## stv (Starvin, isoform E) in Drosophila melanogaster

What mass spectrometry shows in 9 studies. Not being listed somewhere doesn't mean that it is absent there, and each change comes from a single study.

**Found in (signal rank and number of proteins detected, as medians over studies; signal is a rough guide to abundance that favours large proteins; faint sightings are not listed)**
* testis [#2000 of 5700 (1 study)]
* larva [#2500 of 5100 (2 studies, 2300 to 2700)]
* head [#2600 of 5300 (3 studies, 2400 to 4200)]
* prepupa [#3300 of 6900 (1 study)]

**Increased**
* mating with iab-6cocu males vs mating with wild-type males [reproductive tract of adult mated female Drosophila melanogaster with ovaries removed]: 2.3× (n=5)
* salm knockdown vs wild type [indirect flight muscles of adult Drosophila melanogaster]: 3.2× (n=2)

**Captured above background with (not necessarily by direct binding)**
* cytosolic V5-TurboID vs lacZ without TurboID [NeutrAvidin pull-downs of biotinylated proteins from fat body of Drosophila melanogaster larvae 6 h after wing imaginal disc ablation]: quantified only in cytosolic V5-TurboID (n=3)

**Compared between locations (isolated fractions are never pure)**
* jump muscle vs flight muscle [Drosophila melanogaster]: 2.2× higher (n=2)